Metabolites identified in newborn mouse retina by untargeted LC-MS/MS

Retinas were taken from newborn mice in a study of oxygen-induced retinopathy, the mouse model of retinopathy of prematurity. Pups were either exposed to high oxygen or given a hypoxia-mimetic drug that stabilizes the transcription factor HIF-1, which shifts metabolism toward glycolysis and serine and one-carbon metabolism. Samples from both groups are combined here to show which small molecules could be identified in the tissue.

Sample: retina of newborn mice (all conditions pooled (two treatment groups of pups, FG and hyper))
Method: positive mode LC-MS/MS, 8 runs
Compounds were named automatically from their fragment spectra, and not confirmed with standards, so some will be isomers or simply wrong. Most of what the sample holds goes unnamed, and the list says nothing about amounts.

Citrulline; identified in 8 of 8 runs
gamma-Glutamylglutamic acid; identified in 8 of 8 runs
Methionine; identified in 8 of 8 runs
Pantothenic acid; identified in 8 of 8 runs
Tryptophan; identified in 8 of 8 runs
4-Guanidinobutanoic acid; identified in 7 of 8 runs
GABA; identified in 7 of 8 runs
Serine; identified in 7 of 8 runs
Arginine; identified in 6 of 8 runs
Glu-Gly; identified in 6 of 8 runs
Glycerophosphocholine; identified in 6 of 8 runs
Urocanic acid; identified in 5 of 8 runs
CAR 2:0; identified in 4 of 8 runs
Glutamic acid; identified in 4 of 8 runs
Uracil; identified in 3 of 8 runs
Aspartic acid; identified in 2 of 8 runs

Most identifications are amino acids and their derivatives, including serine, methionine, tryptophan, glutamate and aspartate, together with the urea-cycle intermediates citrulline and arginine. The neurotransmitter GABA and its relative 4-guanidinobutanoic acid fit a neural tissue. The list comes from library matching of fragment spectra, so it is short and many common metabolites were not identified, though they may well be present.